**Homo sapiens BOLA1 – BolA-like protein 1**

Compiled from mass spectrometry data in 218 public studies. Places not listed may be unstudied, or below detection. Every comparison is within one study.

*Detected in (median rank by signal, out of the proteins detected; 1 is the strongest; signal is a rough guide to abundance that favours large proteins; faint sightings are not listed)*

iPSC-derived dopaminergic neurons	#1600 of 8800 (1 study)
VL-17A cells	#1600 of 6100 (1 study)
22Rv1 cells	#1900 of 6000 (5 studies, 1900 to 3200)
motor cortex	#1400 of 3000 (1 study)
OVCAR-8 cells	#2000 of 6000 (1 study)
AGS cells	#2100 of 5200 (2 studies, 1900 to 2200)
prostate cancer cells	#2800 of 9600 (1 study)
cultured adipocytes	#2300 of 6000 (1 study)
H1299 cells	#2600 of 7500 (2 studies, 2300 to 3000)
QBI-293 cells	#2600 of 7000 (1 study)
MCF-7 cells	#2200 of 5200 (18 studies, middle half 1900 to 2500)
AML cells	#2500 of 6600 (1 study)
OV81.2 cells	#2800 of 7200 (1 study)
melanoma tumor	#1800 of 2700 (1 study)
SK-BR-3 cells	#2700 of 5700 (2 studies, 1400 to 3900)
aortic smooth muscle cells	#2600 of 5300 (1 study)
mobilized peripheral blood CD34+ cells	#3300 of 8300 (1 study)
breast tumor	#2500 of 4900 (1 study)
Jurkat cells	#3000 of 6800 (9 studies, middle half 2800 to 3100)
hESC-derived organoids	#3100 of 7200 (1 study)
HEK293T cells	#3100 of 6800 (14 studies, middle half 2500 to 4200)
stem cell-derived islets	#2600 of 4700 (1 study)
heart left ventricle	#3100 of 6800 (2 studies, 2700 to 3500)
DU145 cells	#3000 of 6200 (2 studies, 2300 to 3700)
leukemic stem/progenitor cells	#3400 of 7800 (1 study)
A2780 cells	#3300 of 7300 (3 studies, 1400 to 5000)
skin organoid epidermis	#3200 of 7100 (1 study)
HEK293 Flp-In cells	#3600 of 8400 (1 study)
HMC3 cells	#3500 of 8100 (2 studies, 2700 to 4300)
A549-ACE2 cells (Homo sapiens with Severe acute respiratory syndrome-related coronavirus)	#2900 of 5700 (1 study)
HEK293 cells	#3300 of 7200 (16 studies, middle half 2800 to 3700)
A549 cells	#3300 of 7300 (9 studies, middle half 2800 to 4100)
LP-1 cells	#3500 of 8100 (1 study)
BeWo b30 cells	#2500 of 4000 (1 study)
Kasumi-1 cells	#2600 of 4300 (2 studies, 2600 to 2700)
Caco-2 cells (Homo sapiens with Severe acute respiratory syndrome coronavirus 2)	#2800 of 4900 (1 study)
dermal fibroblasts	#3200 of 6300 (2 studies, 2700 to 3700)
HD-MB03 cells	#2700 of 4300 (2 studies, 1900 to 3500)
MD55A3 cells	#3500 of 7700 (1 study)
NCI-H2030 cells	#3200 of 6200 (1 study)
liver	#3300 of 6500 (2 studies, 2800 to 3900)
Huh7 xenograft tumor (Homo sapiens with Mus musculus)	#2700 of 4400 (1 study)
Flp-In 293 cells	#3600 of 7700 (1 study)
granulosa cells	#3100 of 5700 (1 study)
A549-ACE2 cells (Homo sapiens with Severe acute respiratory syndrome coronavirus 2)	#3200 of 5700 (1 study)
NCI-H1975 cells	#3700 of 7900 (1 study)
OPM-2 cells	#3800 of 8100 (1 study)
A549-ACE2 cells	#3200 of 5700 (1 study)
MCF10A cells	#3900 of 8400 (2 studies, 3400 to 4400)
T-ALL cells	#3700 of 7500 (1 study)
HaCaT cells	#4100 of 9000 (2 studies, 3700 to 4500)
medulloblastoma	#3900 of 8200 (1 study)
medulloblastoma tumor	#4000 of 8300 (1 study)
left ventricle	#3300 of 5800 (2 studies, 2800 to 3800)
hepatocytes	#3000 of 4800 (2 studies, 2800 to 3200)
SK-N-BE(2) cells	#3500 of 6600 (2 studies, 3400 to 3600)
LNCaP cells	#3500 of 6400 (4 studies, 2700 to 4400)
telencephalic organoids	#3400 of 5900 (1 study)
LNCaP AI cells	#3700 of 6700 (1 study)
H441 cells	#4000 of 7700 (2 studies, 3600 to 4400)
EBC-1 cells	#3800 of 7100 (1 study)
2-cell embryo	#3600 of 6100 (1 study)
THP-1 cells	#3700 of 6400 (1 study)
U-87 MG cells	#4000 of 7400 (1 study)
induced pluripotent stem cells	#4400 of 8800 (2 studies, 3800 to 5000)
U2OS cells	#4400 of 8700 (3 studies, 2700 to 4800)
exocrine pancreas	#3800 of 6700 (1 study)
SUM159PT cells	#3800 of 6400 (1 study)
NCI-H660 cells	#4600 of 9500 (1 study)
SK-N-BE(2) cells (Homo sapiens with Human alphaherpesvirus 3)	#3600 of 5600 (1 study)
MM.1S cells	#3800 of 6200 (2 studies, 3300 to 4300)
lymphoma cell lines	#4600 of 9100 (1 study)
vertebra	#3700 of 5700 (1 study)
PEO1 cells	#3800 of 6300 (1 study)
Huh7 cells	#4200 of 7400 (5 studies, 2600 to 6600)
T cells	#3600 of 5400 (1 study)
A431 cells	#4400 of 7900 (1 study)
germinal vesicle oocytes	#3900 of 6000 (1 study)
BE(2)-C cells	#4300 of 7400 (1 study)
GSC456 glioblastoma stem cells	#4200 of 7000 (1 study)
melanoma cells	#4300 of 7400 (1 study)
HT-29 cells	#4700 of 8600 (2 studies, 3300 to 6000)
substantia nigra	#3600 of 5200 (1 study)
SH-SY5Y cells	#4700 of 8400 (7 studies, 3200 to 5600)
SK-MEL-147 cells	#4500 of 8000 (1 study)
PANC-1 cells	#4500 of 7800 (3 studies, 4100 to 5400)
cancer cell lines	#4400 of 7300 (1 study)
A549-hACE2 cells	#4200 of 6700 (1 study)
MEG-01 cells	#4400 of 7400 (1 study)
A549-hACE2 cells (Homo sapiens with Severe acute respiratory syndrome coronavirus 2)	#4200 of 6700 (1 study)
pancreatic islets	#4300 of 6900 (1 study)
HCT116 cells	#4300 of 6700 (9 studies, middle half 4100 to 4600)
BLM cells	#4600 of 7700 (1 study)
foreskin fibroblasts	#5000 of 9000 (1 study)
colon cancer cells	#4100 of 6100 (1 study)
lentoid bodies	#5000 of 8700 (1 study)
bone marrow plasma cells	#4100 of 5900 (1 study)
iPSC-derived cardiomyocytes	#5600 of 11000 (1 study)
MelJuSo cells	#4400 of 6700 (1 study)
SK-MEL-2 cells	#4400 of 6600 (1 study)
BT-549 cells	#4700 of 7500 (1 study)
BT-474 cells	#4900 of 8000 (2 studies, 3700 to 6000)
lung adenocarcinoma cells	#4600 of 7100 (2 studies, 3400 to 5900)
cultured breast cell line	#4600 of 6900 (1 study)
NCI-H1568 cells	#4700 of 7200 (1 study)
liver endothelial cells	#5100 of 8400 (1 study)
MEL202 R625G-DEG cells	#4900 of 7900 (1 study)
cardiac endothelial cells	#5200 of 8400 (1 study)
blood outgrowth endothelial cells	#5200 of 8300 (1 study)
MV4-11 cells	#5200 of 8400 (2 studies, 4400 to 6000)
MCF7 and T47D cells	#4900 of 7400 (1 study)
embryonic stem cells	#5400 of 9000 (3 studies, 3700 to 6200)
brain endothelial cells	#5200 of 8500 (1 study)
embryoid bodies	#5400 of 9000 (1 study)
ovarian tumor	#5400 of 8900 (1 study)
valve interstitial cells	#5000 of 7600 (1 study)
lung endothelial cells	#5300 of 8500 (1 study)
aortic endothelial cells	#5400 of 8600 (1 study)
fibroblasts	#5000 of 7600 (1 study)
kidney endothelial cells	#5300 of 8500 (1 study)
colon organoids	#5000 of 7500 (1 study)
PC-3 cells	#5300 of 8300 (2 studies, 5000 to 5600)
endothelial colony forming cells	#5300 of 8300 (1 study)
urothelial cells (Homo sapiens with BK polyomavirus)	#5100 of 7500 (1 study)
HepG2 cells	#5400 of 8500 (3 studies, 4800 to 5900)
OV231 cells	#5000 of 7200 (1 study)
COR-L24 cells	#5500 of 8500 (1 study)
HT-1080 cells	#5400 of 8200 (3 studies, 3500 to 6100)
urothelial cells	#5200 of 7500 (1 study)
Merkel cell carcinoma xenograft tumor (Homo sapiens with Mus musculus)	#6300 of 11000 (1 study)
JJN-3 cells	#5600 of 8400 (1 study)
TT cells	#5500 of 8100 (1 study)
HUVEC	#5800 of 8900 (2 studies, 5700 to 6000)
SW480 cells	#5800 of 8800 (2 studies, 5500 to 6100)
SK-MEL-28 cells	#6500 of 11000 (1 study)
A549 cells (Homo sapiens with Influenza A virus)	#5800 of 8600 (1 study)
NCI-H929 cells	#5900 of 8500 (1 study)
lung	#6300 of 9800 (2 studies, 6100 to 6600)
MDA-MB-468 cells	#7200 of 11000 (1 study)
LS180 cells	#7400 of 11000 (1 study)
1321N1 cells	#7500 of 11000 (1 study)

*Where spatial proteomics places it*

cytosol (UniProt gives mitochondrion)	U2OS cells, HEK293 cells, A549 cells
cytosol, including cytoskeleton (UniProt gives mitochondrion)	HCC827 cells

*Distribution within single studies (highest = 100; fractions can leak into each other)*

autonomic ganglia cancer cell lines 100, prostate cancer cell lines 94, bone cancer cell lines 70, haematopoietic and lymphoid cancer cell lines 67, down to soft tissue cancer cell lines 20
LCC2 cells 100, MCF7 cells 96, HCC1187 cells 49, HCC1954 cells 44, down to BT-549 cells 33
MCF7 cells 100, T47D cells 59, CAL-51 cells 53, HCC1143 cells 51, down to HCC38 cells 31
HCC1599 cells 100, HCC2157 cells 83, HCC1937 cells 68, MDA-MB-468 cells 64, down to SUM185PE cells 30
SH-4 cells 100, G-361 cells 64, SK-MEL-1 cells 36, SK-MEL-3 cells 32, down to A375 cells 21
A3 cells 100, RPMI-8402 cells 65, CCRF-HSB-2 cells 60, KARPAS-45 cells 57, down to P30-OHKUBO cells 13
HEK293T cells 100, Jurkat cells 100, SK-N-AS cells 59, CAL-33 cells 50
MCF7 cells 100, Jurkat cells 64, NCI-H2030 cells 49, NCI-H1975 cells 42, down to SK-MEL-2 cells 20
NCI-H1437 cells culture medium 100, NCI-H1975 cells culture medium 54, NCI-H23 cells culture medium 47

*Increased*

22Rv1 prostate cancer cells vs benign RWPE-1 cells, both in MEM [human 22Rv1 prostate cancer cells vs human RWPE-1 benign prostate epithelial cells]: 2.8× (n=3)
vemurafenib (24 h) vs untreated [human A375 melanoma cells]: 1.7× (n=3)
Torin vs DMSO [cultured human cells (FamC set)]: 1.4× (n=4)
Inflachromene (5 days) vs untreated [proliferative early-passage human IMR90 lung fibroblasts]: quantified only in Inflachromene (n=3)
LNCaP prostate cancer cells vs benign RWPE-1 cells, both in MEM [human LNCaP prostate cancer cells vs human RWPE-1 benign prostate epithelial cells]: 1.7× (n=3)
DOT1L inhibitor plus EZH2 inhibitor vs DMSO [human OCI-Ly18 diffuse large B cell lymphoma cells]: 1.5× (n=4)
MPP8 knockout vs non-targeting control [human SK-N-BE2 neuroblastoma cells expressing Cas9]: quantified only in MPP8 knockout (n=3)

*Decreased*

PeS-9 (4 µM, 48 h) vs DMSO vehicle [human 22Rv1 prostate cancer cells]: 2.3× (n=3)
Torin plus ATR inhibitor vs Torin alone [cultured human cells (FamB set)]: 1.3× (n=4)
ATP5PD knockout vs wild type [human HEK293T cells]: 1.9× (n=3)
MG132 vs DMSO in complete medium [human HEK293T cells]: 1.9× (n=4)
MG132 vs DMSO in cysteine-free medium [human HEK293T cells]: 1.8× (n=4)
serum starvation (0.01% FBS, 1 day) vs complete medium [proliferative early-passage human IMR90 lung fibroblasts]: quantified only in untreated (n=3)
Ngn2-induced neurons (18 days) vs hiPSCs [human hiPSC-derived Ngn2-induced neurons vs human hiPSCs]: 2.6× (n=2)
iPSC 201B7 vs parental dermal fibroblasts [human induced pluripotent stem cells 201B7 vs human dermal fibroblasts HDF1388 in culture]: 1.7× (n=3)
day 4 of differentiation vs day 0 iPSCs [human Ff-I01 iPSCs differentiated into hepatocyte-like cells in 2D culture]: 1.7× (n=2)
day 9 of differentiation vs day 0 iPSCs [human Ff-I01 iPSCs differentiated into hepatocyte-like cells in 2D culture]: 1.5× (n=3)
10 nM R1881 vs ethanol vehicle [human LNCaP cells grown in charcoal-stripped serum medium]: 1.5× (n=3)
compound T (48 h) vs DMSO [human LNCaP cells]: 1.8× (n=3)
TGF-β1 (10 days) vs untreated [human MCF10A cells]: 1.3× (n=2)
co-culture with neural progenitor cells vs spheroids alone [human MCF-7 breast cancer cells FACS-sorted from 3D spheroids]: 1.6× (n=4)
long-term estrogen-deprived (LTED) vs parental, both serum-starved and unstimulated [human MCF7 breast cancer cells]: 1.8× (n=3)
tamoxifen-resistant (TAMR) vs parental, both serum-starved and unstimulated [human MCF7 breast cancer cells]: 2.1× (n=3)
PRLX-93936 (500 nM, 10 h) vs DMSO [human PANC-1 pancreatic cancer cells]: 1.5× (n=3)
PC3 prostate cancer cells vs benign RWPE-1 cells, both in MEM [human PC3 prostate cancer cells vs human RWPE-1 benign prostate epithelial cells]: 1.8× (n=3)
10-fold excess cysteine vs complete medium (24 h) [human SKBR3 cells]: 1.6× (n=3)
VZV infection (30 h) vs uninfected [human SK-N-BE2 neuroblastoma cells]: 1.8× (n=4)
MVA infection (12 h) vs mock-infected (12 h) [PMA-differentiated human THP-1 macrophages]: 1.7× (n=2)
CPSF6 knockdown vs non-silencing control, both at 39 °C [human U-2 OS osteosarcoma cells]: 1.7× (n=4)

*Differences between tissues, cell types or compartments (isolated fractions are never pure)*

primary adipocytes vs stromal vascular fraction [Homo sapiens]: 2.9× higher (n=7)
membrane/organelle fraction vs cytosol, resting cells [Homo sapiens CD4+ T cells]: 1.3× lower (n=3)
HepG2 cells vs PH5CH hepatocytes [Homo sapiens]: 11× lower (n=3)
HLE cells vs PH5CH hepatocytes [Homo sapiens]: 8.6× lower (n=3)

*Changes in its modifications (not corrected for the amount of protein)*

S81 phosphorylation (Q9Y3E2): 30 min anti-IgM stimulation vs unstimulated, both with DMSO solvent [human BL-2 Burkitt lymphoma cells]: 1.8× lower (n=2)
S81 phosphorylation (Q9Y3E2): 10% serum (10 min) vs untreated [human cardiac myocytes (HCM) in culture]: 1.9× lower (n=4)
S81 phosphorylation (Q9Y3E2): MRTX1257 (24 h) vs DMSO [human NCI-H358 lung cancer cells]: 1.4× higher (n=4)
S81 phosphorylation (Q9Y3E2): Salmonella infection (30 min) vs uninfected [human HCT116 cells]: 1.9× lower (n=3)
S81 phosphorylation (Q9Y3E2): advanced heart failure vs non-failing control [left ventricle myocardium of adult humans]: 2.2× lower (n=8)
S81 phosphorylation (Q9Y3E2): tamoxifen-resistant (TAMR) vs parental, both serum-starved and unstimulated [human MCF7 breast cancer cells]: 4× lower (n=3)
S81 phosphorylation (Q9Y3E2): cisplatin for 24 h vs untreated, V5 control cells [human OVCAR5 ovarian cancer cells]: quantified only in V5 untreated (n=4)